Sus scrofa APOB Apolipoprotein B [A0A287AG13]

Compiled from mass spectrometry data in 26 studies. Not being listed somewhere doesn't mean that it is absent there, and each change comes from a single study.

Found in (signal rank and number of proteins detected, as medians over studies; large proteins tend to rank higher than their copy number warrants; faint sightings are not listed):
• blood plasma — #49 of 1000 (1 study)
• heart left ventricle — #180 of 3500 (1 study)
• kidney — #180 of 3300 (1 study)
• lung upper lobe — #280 of 2900 (1 study)
• blood serum — #94 of 320 (1 study)
• lung — #540 of 6100 (1 study)
• liver — #430 of 3700 (2 studies, 310 to 560)
• lung lower lobe — #520 of 3200 (1 study)
• jejunum — #720 of 3500 (1 study)
• heart — #600 of 2400 (1 study)
• cerebrospinal fluid — #380 of 740 (1 study)
• vocal fold — #630 of 1600 (1 study)
• breast — #890 of 2200 (1 study)
• right atrium — #1400 of 5200 (1 study)
• lung — #1300 of 4600 (1 study)
• longissimus dorsi muscle — #1400 of 5100 (1 study)
• heart — #800 of 1400 (1 study)
• left ventricle — #1600 of 5000 (1 study)
• right ventricle — #1600 of 5000 (1 study)
• jejunum — #810 of 1300 (1 study)
• left atrium — #1600 of 5200 (1 study)
• endometrium — #1800 of 5100 (1 study)
• duodenum — #1500 of 3500 (1 study)
• pituitary gland — #3800 of 6400 (1 study)
• pancreas — #4200 of 6000 (1 study)

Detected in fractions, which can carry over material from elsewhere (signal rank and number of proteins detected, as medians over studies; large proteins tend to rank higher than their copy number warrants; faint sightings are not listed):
• blood plasma, depleted of abundant proteins — #46 of 620 (2 studies, 39 to 54)
• liver, microsomes — #140 of 1600 (1 study)
• seminal plasma, extracellular vesicles — #140 of 1200 (1 study)
• liver, cytosol — #230 of 1300 (1 study)

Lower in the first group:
• abdominal sepsis with early APRV vs sham laparotomy, in blood plasma of female Yorkshire pigs depleted of abundant proteins, 36 h into the experiment: 2.8x (n=4)

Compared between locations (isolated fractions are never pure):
• jejunum vs proximal colon, in gastrointestinal mucus of adult pig: 1.6x higher (n=3)